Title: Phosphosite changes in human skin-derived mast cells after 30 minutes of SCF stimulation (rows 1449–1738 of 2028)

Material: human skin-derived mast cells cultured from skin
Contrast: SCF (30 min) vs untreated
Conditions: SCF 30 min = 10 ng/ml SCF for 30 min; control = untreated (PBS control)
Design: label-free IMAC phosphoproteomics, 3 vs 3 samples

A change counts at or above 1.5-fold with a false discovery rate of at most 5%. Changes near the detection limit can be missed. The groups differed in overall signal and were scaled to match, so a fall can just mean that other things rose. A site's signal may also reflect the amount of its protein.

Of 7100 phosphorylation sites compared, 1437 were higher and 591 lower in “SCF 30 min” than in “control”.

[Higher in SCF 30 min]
CHAMP1 S386, Chromosome alignment-maintaining phosphoprotein 1 [Q96JM3] [3.1×]
BLTP1 T3996, Bridge-like lipid transfer protein family member 1 [Q2LD37] [3.1×]
TBC1D10B S661, TBC1 domain family member 10B [Q4KMP7] [3×]
MINDY1 S441, Ubiquitin carboxyl-terminal hydrolase MINDY-1 [Q8N5J2] [3×]
PPP1R18 S224, Phostensin [Q6NYC8] [3×]
DNPH1 S169, 2'-deoxynucleoside 5'-phosphate N-hydrolase 1 [O43598] [3×]
SUGP2 S315, SURP and G-patch domain-containing protein 2 [Q8IX01] [3×]
TXLNA S515, Alpha-taxilin [P40222] [3×]
DKFZp586F0420 S70, Mitogen-activated protein kinase kinase kinase 7 [Q9UG54] [3×]
ZNF516 S116, Zinc finger protein 516 [Q92618] [3×]
TBC1D9B T1239, TBC1 domain family member 9B [Q66K14] [3×]
TXLNA S514, Alpha-taxilin [P40222] [3×]
CCDC6 S244, Coiled-coil domain-containing protein 6 [Q16204] [3×]
SPN T341, Leukosialin [P16150] [3×]
KANK2 S19, KN motif and ankyrin repeat domain-containing protein 2 [Q63ZY3] [3×]
CCDC6 S367, Coiled-coil domain-containing protein 6 [Q16204] [2.9×]
PLCL2 S17, Inactive phospholipase C-like protein 2 [Q9UPR0] [2.9×]
LMNB1 S23, Lamin-B1 [P20700] [2.9×]
AKAP13 S2566, A-kinase anchor protein 13 [Q12802] [2.9×]
RTN4 S107, Reticulon-4 [Q9NQC3] [2.9×]
EPS15 S814, Epidermal growth factor receptor substrate 15 [P42566] [2.9×]
KIT S688, Mast/stem cell growth factor receptor Kit [P10721] [2.9×]
RPS6KB1 S447, Ribosomal protein S6 kinase beta-1 [P23443] [2.9×]
GCSAML Y110, Germinal center-associated signaling and motility-like protein [Q5JQS6] [2.9×]
NIBAN1 S602, Protein Niban 1 [Q9BZQ8] [2.9×]
AHCTF1 S528, Protein ELYS [Q8WYP5] [2.9×]
SCAF11 S1169, Protein SCAF11 [Q99590] [2.9×]
SLC4A1AP S28, Kanadaptin [Q9BWU0] [2.9×]
SLC2A3 S485, Solute carrier family 2, facilitated glucose transporter member 3 [P11169] [2.9×]
ZC3HC1 S354, Nuclear-interacting partner of ALK [Q86WB0] [2.9×]
EEIG1 S373, Early estrogen-induced gene 1 protein [Q5T9C2] [2.9×]
RANBP3 S126, Ran-binding protein 3 [Q9H6Z4] [2.9×]
CLN6 S31, Ceroid-lipofuscinosis neuronal protein 6 [Q9NWW5] [2.9×]
RAVER1 T463, Ribonucleoprotein PTB-binding 1 [Q8IY67] [2.9×]
SCRIB S772, Protein scribble homolog [A0A0G2JMS7] [2.9×]
NCOR2 T946, Nuclear receptor corepressor 2 [Q9Y618] [2.8×]
SHARPIN S165, Sharpin [Q9H0F6] [2.8×]
PTPN11 Y580, Tyrosine-protein phosphatase non-receptor type 11 [Q06124] [2.8×]
ARPC1B S311, Actin-related protein 2/3 complex subunit 1B [O15143] [2.8×]
LTB4R S337, Leukotriene B4 receptor 1 [Q15722] [2.8×]
TMX1 S226, Thioredoxin-related transmembrane protein 1 [Q9H3N1] [2.8×]
SCRIB S754, Protein scribble homolog [A0A0G2JMS7] [2.8×]
PBRM1 S39, Protein polybromo-1 [Q86U86] [2.8×]
SRRM2 S1441, Serine/arginine repetitive matrix protein 2 [Q9UQ35] [2.8×]
HYCC2 S430, Hyccin 2 [Q8IXS8] [2.8×]
SLC44A1 S652, Choline transporter-like protein 1 [Q8WWI5] [2.8×]
NFATC2 S363, Nuclear factor of activated T-cells, cytoplasmic 2 [Q13469] [2.8×]
SETD1B S1240, Histone-lysine N-methyltransferase [A0A0A0MQV9] [2.8×]
AGO4/AGO1 T536, Protein argonaute-4 [Q9HCK5] [2.8×]
BAG3 S377, BAG family molecular chaperone regulator 3 [O95817] [2.8×]
CDCA5 S209, Sororin [Q96FF9] [2.8×]
SYMPK S1175, Symplekin [Q92797] [2.8×]
TP53BP1 T1638, TP53-binding protein 1 [Q12888] [2.8×]
PLEKHA5 S471, Pleckstrin homology domain-containing family A member 5 [Q9HAU0] [2.8×]
VWA5A S673, von Willebrand factor A domain-containing protein 5A [O00534] [2.8×]
SMCR8 S417, Guanine nucleotide exchange protein SMCR8 [Q8TEV9] [2.8×]
USP5 T623, Ubiquitin carboxyl-terminal hydrolase 5 [P45974] [2.8×]
MYO9B T1346, Unconventional myosin-IXb [Q13459] [2.8×]
SGCB S13, Beta-sarcoglycan [Q16585] [2.8×]
SLC44A1 S655, Choline transporter-like protein 1 [Q8WWI5] [2.8×]
ELMSAN1 T704, ELM2 and SANT domain-containing protein 1 [A0A0A0MSU2] [2.7×]
ACIN1 S710, Apoptotic chromatin condensation inducer in the nucleus [Q9UKV3] [2.7×]
VCPIP1 S757, Deubiquitinating protein VCPIP1 [Q96JH7] [2.7×]
RCSD1 S68, CapZ-interacting protein [Q6JBY9] [2.7×]
ZNF609 S467, Zinc finger protein 609 [O15014] [2.7×]
FCHO2 S468, F-BAR domain only protein 2 [Q0JRZ9] [2.7×]
STK10 S20, Serine/threonine-protein kinase 10 [O94804] [2.7×]
MICAL3 S1221, [F-actin]-monooxygenase MICAL3 [Q7RTP6] [2.7×]
STAT3 S727, Signal transducer and activator of transcription 3 [P40763] [2.7×]
SAMD14 S267, Sterile alpha motif domain-containing protein 14 [Q8IZD0] [2.7×]
MATR3 S188, Matrin-3 [P43243] [2.7×]
ANAPC1 T530, Anaphase-promoting complex subunit 1 [Q9H1A4] [2.7×]
ZC3HC1 S394, Nuclear-interacting partner of ALK [Q86WB0] [2.7×]
P2RX1 S388, P2X purinoceptor 1 [P51575] [2.7×]
HECTD4 S1075, Probable E3 ubiquitin-protein ligase HECTD4 [Q9Y4D8] [2.7×]
LRRFIP1 S766, Leucine-rich repeat flightless-interacting protein 1 [Q32MZ4] [2.7×]
TERF2 S365, Telomeric repeat-binding factor 2 [Q15554] [2.7×]
CARMIL1 S968, F-actin-uncapping protein LRRC16A [Q5VZK9] [2.7×]
XRCC1 S266, DNA repair protein XRCC1 [P18887] [2.7×]
RBM33 S849, RNA-binding protein 33 [Q96EV2] [2.7×]
BOD1L1 S1077, Biorientation of chromosomes in cell division protein 1-like 1 [Q8NFC6] [2.7×]
ARHGEF40 S1082, Rho guanine nucleotide exchange factor 40 [Q8TER5] [2.7×]
RPRD1B S166, Regulation of nuclear pre-mRNA domain-containing protein 1B [Q9NQG5] [2.7×]
HOMER3 S159, Homer protein homolog 3 [Q9NSC5] [2.7×]
RASAL3 S72, RAS protein activator like-3 [Q86YV0] [2.7×]
NEK9 S869, Serine/threonine-protein kinase Nek9 [Q8TD19] [2.7×]
MICALL1 S295, MICAL-like protein 1 [Q8N3F8] [2.7×]
BIN2 S245, Bridging integrator 2 [A0A0A0MT10] [2.7×]
PPP6R3 T631, Serine/threonine-protein phosphatase 6 regulatory subunit 3 [Q5H9R7] [2.7×]
BRD7 S621, Bromodomain-containing protein 7 [Q9NPI1] [2.7×]
ALDOA S46, Fructose-bisphosphate aldolase A [P04075] [2.7×]
IRF2BP2 S240, Interferon regulatory factor 2-binding protein 2 [Q7Z5L9] [2.7×]
HNRNPK S89, Heterogeneous nuclear ribonucleoprotein K [P61978] [2.7×]
SMARCD2 S15, SWI/SNF-related matrix-associated actin-dependent regulator of chromatin subfamily D member 2 [Q92925] [2.7×]
MDC1 S1711, Mediator of DNA damage checkpoint protein 1 [Q14676] [2.6×]
TMX1 S270, Thioredoxin-related transmembrane protein 1 [Q9H3N1] [2.6×]
CHAMP1 S319, Chromosome alignment-maintaining phosphoprotein 1 [Q96JM3] [2.6×]
PHC3 S801, Polyhomeotic-like protein 3 [E7EX82] [2.6×]
SNX17 S421, Sorting nexin-17 [Q15036] [2.6×]
RANBP2 S1509, E3 SUMO-protein ligase RanBP2 [P49792] [2.6×]
PALM2AKAP2 S862, PALM2-AKAP2 fusion protein [Q9Y2D5] [2.6×]
SYK S297, Tyrosine-protein kinase SYK [P43405] [2.6×]
AHNAK S5830, Neuroblast differentiation-associated protein AHNAK [Q09666] [2.6×]
MAP1A S2449, Microtubule-associated protein 1A [P78559] [2.6×]
UFD1 S247, Ubiquitin recognition factor in ER-associated degradation protein 1 [Q92890] [2.6×]
SMARCA5 S66, SWI/SNF-related matrix-associated actin-dependent regulator of chromatin subfamily A member 5 [O60264] [2.6×]
FAM117A S213, Protein FAM117A [Q9C073] [2.6×]
TAF9B S147, Transcription initiation factor TFIID subunit 9B [Q9HBM6] [2.6×]
GRAP2 S236, GRB2-related adapter protein 2 [O75791] [2.6×]
OFD1 S774, Oral-facial-digital syndrome 1 protein [O75665] [2.6×]
ETV3 S159, ETS translocation variant 3 [P41162] [2.6×]
MICAL3 S1156, [F-actin]-monooxygenase MICAL3 [Q7RTP6] [2.6×]
ZMYM2 S305, Zinc finger MYM-type protein 2 [Q9UBW7] [2.6×]
HDAC7 S181, Histone deacetylase [Q8WUI4] [2.6×]
MYO9B T1271, Unconventional myosin-IXb [Q13459] [2.6×]
RFC1 S156, Replication factor C subunit 1 [P35251] [2.6×]
UBA1 S46, Ubiquitin-like modifier-activating enzyme 1 [P22314] [2.6×]
PCIF1 S30, mRNA (2'-O-methyladenosine-N(6)-)-methyltransferase [Q9H4Z3] [2.6×]
SAMSN1 S74, SAM domain-containing protein SAMSN-1 [Q9NSI8] [2.6×]
RASAL3 S51, RAS protein activator like-3 [Q86YV0] [2.6×]
NUP210 T1844, Nuclear pore membrane glycoprotein 210 [Q8TEM1] [2.6×]
HGSNAT S243, Heparan-alpha-glucosaminide N-acetyltransferase [Q68CP4] [2.6×]
ARGLU1 S77, Arginine and glutamate-rich protein 1 [Q9NWB6] [2.6×]
MAP2K2 T394, Dual specificity mitogen-activated protein kinase kinase 2 [P36507] [2.6×]
NUMA1 S1969, Nuclear mitotic apparatus protein 1 [Q14980] [2.5×]
ZNRF2 S19, E3 ubiquitin-protein ligase ZNRF2 [Q8NHG8] [2.5×]
GIGYF2 S26, PERQ amino acid-rich with GYF domain-containing protein 2 [Q6Y7W6] [2.5×]
GBF1 S1781, Golgi-specific brefeldin A-resistance guanine nucleotide exchange factor 1 [Q92538] [2.5×]
CHMP2B S187, Charged multivesicular body protein 2b [Q9UQN3] [2.5×]
PLEKHG3 S827, Pleckstrin homology domain-containing family G member 3 [A1L390] [2.5×]
GAB2 T391, GRB2-associated-binding protein 2 [Q9UQC2] [2.5×]
COBLL1 S947, Cordon-bleu protein-like 1 [Q53SF7] [2.5×]
PRR14 S333, Proline-rich protein 14 [Q9BWN1] [2.5×]
GMIP S19, GEM-interacting protein [Q9P107] [2.5×]
CCNY S25, Cyclin-Y [Q8ND76] [2.5×]
SP2 S78, Transcription factor Sp2 [Q02086] [2.5×]
GIT2 S614, ARF GTPase-activating protein GIT2 [Q14161] [2.5×]
RIPK1 S320, Receptor-interacting serine/threonine-protein kinase 1 [Q13546] [2.5×]
NOP2 S732, 28S rRNA (cytosine(4447)-C(5))-methyltransferase [P46087] [2.5×]
CCDC88B S436, Coiled-coil domain-containing protein 88B [A6NC98] [2.5×]
FCER1G S69, High affinity immunoglobulin epsilon receptor subunit gamma [P30273] [2.5×]
MAP1A S2022, Microtubule-associated protein 1A [P78559] [2.5×]
DDX3Y S592, ATP-dependent RNA helicase DDX3Y [O15523] [2.5×]
GIGYF1 S638, GRB10-interacting GYF protein 1 [O75420] [2.5×]
TRIM28 T541, Transcription intermediary factor 1-beta [Q13263] [2.5×]
ACBD4 S166, Acyl-CoA-binding domain-containing protein 4 [Q8NC06] [2.5×]
UBE2J1 S266, Ubiquitin-conjugating enzyme E2 J1 [Q9Y385] [2.5×]
SEC22B S137, Vesicle-trafficking protein SEC22b [O75396] [2.5×]
ARID1A S382, AT-rich interactive domain-containing protein 1A [O14497] [2.5×]
PPP1R9B S100, Neurabin-2 [Q96SB3] [2.5×]
GPATCH8 S1107, G patch domain-containing protein 8 [Q9UKJ3] [2.5×]
LIMD1 S316, LIM domain-containing protein 1 [Q9UGP4] [2.5×]
FUNDC2 S151, FUN14 domain-containing protein 2 [Q9BWH2] [2.5×]
ZFC3H1 S352, Zinc finger C3H1 domain-containing protein [O60293] [2.5×]
VAT1 T109, Synaptic vesicle membrane protein VAT-1 homolog [Q99536] [2.5×]
SAMSN1 S90, SAM domain-containing protein SAMSN-1 [Q9NSI8] [2.5×]
GAB2 S210, GRB2-associated-binding protein 2 [Q9UQC2] [2.4×]
AKNA S534, Microtubule organization protein AKNA [Q7Z591] [2.4×]
TGFB1I1 S137, Transforming growth factor beta-1-induced transcript 1 protein [O43294] [2.4×]
DOCK8 S2096, Dedicator of cytokinesis protein 8 [Q8NF50] [2.4×]
NCBP3 S25, Nuclear cap-binding protein subunit 3 [Q53F19] [2.4×]
NFATC3 S1063, Nuclear factor of activated T-cells, cytoplasmic 3 [Q12968] [2.4×]
RNF31 S466, E3 ubiquitin-protein ligase RNF31 [Q96EP0] [2.4×]
GPR65 S324, G-protein coupled receptor 65 [Q8IYL9] [2.4×]
CCDC6 S240, Coiled-coil domain-containing protein 6 [Q16204] [2.4×]
FAM195B S21, Protein FAM195B [I3L3A7] [2.4×]
NUP153 S209, Nuclear pore complex protein Nup153 [P49790] [2.4×]
ARHGAP30 S240, Rho GTPase-activating protein 30 [Q7Z6I6] [2.4×]
SSBP3 T360, Single-stranded DNA-binding protein 3 [Q9BWW4] [2.4×]
NF2 S518, Merlin [P35240] [2.4×]
MSL2 S447, E3 ubiquitin-protein ligase MSL2 [Q9HCI7] [2.4×]
NOL4L S400, Nucleolar protein 4-like [Q96MY1] [2.4×]
AHNAK S177, Neuroblast differentiation-associated protein AHNAK [Q09666] [2.4×]
GAB3 S344, GRB2-associated-binding protein 3 [Q8WWW8] [2.4×]
ARHGEF6 S684, Rho guanine nucleotide exchange factor 6 [Q15052] [2.4×]
LEO1 S179, RNA polymerase-associated protein LEO1 [Q8WVC0] [2.4×]
PIK3C2B S155, Phosphatidylinositol 4-phosphate 3-kinase C2 domain-containing subunit beta [O00750] [2.4×]
NAV1 S695, Neuron navigator 1 [Q8NEY1] [2.4×]
TBC1D4 S569, TBC1 domain family member 4 [O60343] [2.4×]
FKBP15 S1162, FK506-binding protein 15 [Q5T1M5] [2.4×]
SRSF7 S171 and/or S173, Serine/arginine-rich splicing factor 7 [Q16629] [2.4×]
ZNF747 S141, Zinc finger protein 747 [Q9BV97] [2.4×]
RASA3 S833, Ras GTPase-activating protein 3 [Q14644] [2.4×]
NFKB1 S893, Nuclear factor NF-kappa-B p105 subunit [P19838] [2.4×]
BCL9L T957, B-cell CLL/lymphoma 9-like protein [Q86UU0] [2.4×]
LNPEP S80, Leucyl-cystinyl aminopeptidase [Q9UIQ6] [2.4×]
PRRC2A S808, Protein PRRC2A [P48634] [2.4×]
EVI2B S263, Protein EVI2B [P34910] [2.4×]
VIM S42, Vimentin [P08670] [2.3×]
CHAMP1 S416, Chromosome alignment-maintaining phosphoprotein 1 [Q96JM3] [2.3×]
KMT2B S821, Histone-lysine N-methyltransferase 2B [Q9UMN6] [2.3×]
CHAMP1 S427, Chromosome alignment-maintaining phosphoprotein 1 [Q96JM3] [2.3×]
CDC42EP4 S105, Cdc42 effector protein 4 [Q9H3Q1] [2.3×]
NUP107 S11, Nuclear pore complex protein Nup107 [P57740] [2.3×]
GTF2I S784, General transcription factor II-I [P78347] [2.3×]
PRRC2C S2013, Protein PRRC2C [Q9Y520] [2.3×]
BIN2 S433, Bridging integrator 2 [A0A0A0MT10] [2.3×]
KIF18B S662, Kinesin-like protein KIF18B [Q86Y91] [2.3×]
HDAC5 S661, Histone deacetylase 5 [Q9UQL6] [2.3×]
TRIM28 S26, Transcription intermediary factor 1-beta [Q13263] [2.3×]
NUMA1 S1757, Nuclear mitotic apparatus protein 1 [Q14980] [2.3×]
CDC42EP4 S142, Cdc42 effector protein 4 [Q9H3Q1] [2.3×]
PI4KA S257, Phosphatidylinositol 4-kinase alpha [P42356] [2.3×]
KAT7 S50, Histone acetyltransferase KAT7 [O95251] [2.3×]
DENND4C S1346, DENN domain-containing protein 4C [Q5VZ89] [2.3×]
TP53BP1 S639, TP53-binding protein 1 [Q12888] [2.3×]
IRS2 S391, Insulin receptor substrate 2 [Q9Y4H2] [2.3×]
WAPL S226, Wings apart-like protein homolog [Q7Z5K2] [2.3×]

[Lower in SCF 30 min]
KSR1 T425, Kinase suppressor of Ras 1 [Q8IVT5] [1.7×]
ARHGEF18 S1291, Rho guanine nucleotide exchange factor 18 [Q6ZSZ5] [1.7×]
DENND1C S596, DENN domain-containing protein 1C [Q8IV53] [1.7×]
RNF20 S138, E3 ubiquitin-protein ligase BRE1A [Q5VTR2] [1.7×]
GOLGA4 S71, Golgin subfamily A member 4 [Q13439] [1.7×]
EIF4ENIF1 S345, Eukaryotic translation initiation factor 4E transporter [Q9NRA8] [1.7×]
STAP1 S206, Signal-transducing adaptor protein 1 [Q9ULZ2] [1.7×]
PAK2 S2, Serine/threonine-protein kinase PAK 2 [Q13177] [1.7×]
ATXN2L S335, Ataxin-2-like protein [Q8WWM7] [1.7×]
RALBP1 S11, RalA-binding protein 1 [Q15311] [1.7×]
RBM15B S113, Putative RNA-binding protein 15B [Q8NDT2] [1.7×]
RAPGEF1 S314, Rap guanine nucleotide exchange factor 1 [Q13905] [1.7×]
EEF1D T147, Elongation factor 1-delta [P29692] [1.7×]
SRRM1 S431, Serine/arginine repetitive matrix protein 1 [Q8IYB3] [1.7×]
GATAD2B S334, Transcriptional repressor p66-beta [Q8WXI9] [1.7×]
ZNF516 T930, Zinc finger protein 516 [Q92618] [1.7×]
GMIP S243, GEM-interacting protein [Q9P107] [1.7×]
SLC15A4 S298, Solute carrier family 15 member 4 [Q8N697] [1.7×]
MAP7D1 S742, MAP7 domain-containing protein 1 [Q3KQU3] [1.6×]
KMT2D T1843, Histone-lysine N-methyltransferase 2D [O14686] [1.6×]
CCDC71L T185, Coiled-coil domain-containing protein 71L [Q8N9Z2] [1.6×]
RBM25 S677, RNA-binding protein 25 [P49756] [1.6×]
SRRM1 S452, Serine/arginine repetitive matrix protein 1 [Q8IYB3] [1.6×]
RFX1 S159, MHC class II regulatory factor RFX1 [P22670] [1.6×]
PLEC S4396, Plectin [Q15149] [1.6×]
SP1 S7, Transcription factor Sp1 [P08047] [1.6×]
AHNAK S5731, Neuroblast differentiation-associated protein AHNAK [Q09666] [1.6×]
MAP1A S605, Microtubule-associated protein 1A [P78559] [1.6×]
MON1A S128, Vacuolar fusion protein MON1 homolog A [Q86VX9] [1.6×]
HDAC2 S394, Histone deacetylase 2 [Q92769] [1.6×]
SRRM1 S429, Serine/arginine repetitive matrix protein 1 [Q8IYB3] [1.6×]
C16orf54 T116, Transmembrane protein C16orf54 [Q6UWD8] [1.6×]
MTA1 S576, Metastasis-associated protein MTA1 [Q13330] [1.6×]
IRF2BPL S215, Probable E3 ubiquitin-protein ligase IRF2BPL [Q9H1B7] [1.6×]
EEF2K S445, Eukaryotic elongation factor 2 kinase [O00418] [1.6×]
PIK3R6 S358, Phosphoinositide 3-kinase regulatory subunit 6 [Q5UE93] [1.6×]
IRF2BP1 S384, Interferon regulatory factor 2-binding protein 1 [Q8IU81] [1.6×]
SIPA1L3 S401, Signal-induced proliferation-associated 1-like protein 3 [O60292] [1.6×]
CEP85L S731, Centrosomal protein of 85 kDa-like [Q5SZL2] [1.6×]
OTUD4 S1023, OTU domain-containing protein 4 [Q01804] [1.6×]
PUM2 S182, Pumilio homolog 2 [Q8TB72] [1.6×]
TANC1 S207, Protein TANC1 [Q9C0D5] [1.6×]
BIRC6 S3937, Dual E2 ubiquitin-conjugating enzyme/E3 ubiquitin-protein ligase BIRC6 [Q9NR09] [1.6×]
MTDH S568, Protein LYRIC [Q86UE4] [1.6×]
LYST S2149, Lysosomal-trafficking regulator [Q99698] [1.6×]
HNRNPA1 S6, Heterogeneous nuclear ribonucleoprotein A1 [P09651] [1.6×]
SEC24B S1224, Protein transport protein Sec24B [O95487] [1.6×]
FKBP15 S1164, FK506-binding protein 15 [Q5T1M5] [1.6×]
EPRS1 S882, Bifunctional glutamate/proline--tRNA ligase [P07814] [1.6×]
PDLIM5 S111, PDZ and LIM domain protein 5 [Q96HC4] [1.6×]
SIRT1 S27, NAD-dependent protein deacetylase sirtuin-1 [Q96EB6] [1.6×]
PRUNE1 S321, Exopolyphosphatase PRUNE1 [Q86TP1] [1.6×]
FGD3 T9, FYVE, RhoGEF and PH domain-containing protein 3 [Q5JSP0] [1.6×]
SP100 S157, Nuclear autoantigen Sp-100 [P23497] [1.6×]
USP39 S82, Ubiquitin carboxyl-terminal hydrolase 39 [Q53GS9] [1.6×]
RNF123 S675, E3 ubiquitin-protein ligase RNF123 [Q5XPI4] [1.6×]
FCER1G T78, High affinity immunoglobulin epsilon receptor subunit gamma [P30273] [1.6×]
AMPD2 S114, AMP deaminase 2 [Q01433] [1.6×]
HJURP S412, Holliday junction recognition protein [Q8NCD3] [1.6×]
TP53BP1 T922, TP53-binding protein 1 [Q12888] [1.6×]
LIG1 S51, DNA ligase 1 [P18858] [1.6×]
RXFP1 Y382, Relaxin receptor 1 [Q9HBX9] [1.6×]
FOXK1 S420, Forkhead box protein K1 [P85037] [1.6×]
SUPT5H T1034, Transcription elongation factor SPT5 [O00267] [1.6×]
SRRM1 S738, Serine/arginine repetitive matrix protein 1 [Q8IYB3] [1.6×]
SH2D4B Y358 and/or T359 and/or S361, SH2 domain-containing protein 4B [Q5SQS7] [1.6×]
LMNA S533, Prelamin-A/C [P02545] [1.6×]
EHD1 S355, EH domain-containing protein 1 [Q9H4M9] [1.5×]
RGS14 S203, Regulator of G-protein signaling 14 [O43566] [1.5×]
SORT1 S825, Sortilin [Q99523] [1.5×]
SON S283, Protein SON [P18583] [1.5×]
G6PD T402, Glucose-6-phosphate 1-dehydrogenase [P11413] [1.5×]
CDK12 S1083, Cyclin-dependent kinase 12 [Q9NYV4] [1.5×]
ZNF318 S1037, Zinc finger protein 318 [Q5VUA4] [1.5×]
CEP131 S381, Centrosomal protein of 131 kDa [Q9UPN4] [1.5×]
DOCK10 T1440, Dedicator of cytokinesis protein 10 [Q96BY6] [1.5×]
RAB44 S115, Ras-related protein Rab-44 [Q7Z6P3] [1.5×]
SRRM1 S560, Serine/arginine repetitive matrix protein 1 [Q8IYB3] [1.5×]
SRRM2 S1916, Serine/arginine repetitive matrix protein 2 [Q9UQ35] [1.5×]
PDS5A S1305, Sister chromatid cohesion protein PDS5 homolog A [Q29RF7] [1.5×]
CAMK2G T287, Calcium/calmodulin-dependent protein kinase type II subunit gamma [Q13555] [1.5×]
ZC3H13 T317, Zinc finger CCCH domain-containing protein 13 [Q5T200] [1.5×]